## Sus scrofa XP_020940122.1, laminin subunit alpha-2

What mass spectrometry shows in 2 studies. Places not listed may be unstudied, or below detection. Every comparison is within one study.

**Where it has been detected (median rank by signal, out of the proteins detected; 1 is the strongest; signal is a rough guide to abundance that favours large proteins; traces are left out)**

skeletal muscle (thigh) [#130 of 1700 (1 study)]
skeletal muscle (upper arm) [#160 of 1600 (1 study)]
heart [#220 of 1300 (2 studies, 150 to 280)]
skeletal muscle [#250 of 1800 (2 studies, 150 to 360)]
triceps brachii muscle [#250 of 950 (1 study)]
biceps femoris muscle [#250 of 910 (1 study)]

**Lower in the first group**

DMD exon 52 deletion vs wild type, 4 months old, in skeletal muscle of domestic pigs: 2.2x (n=4)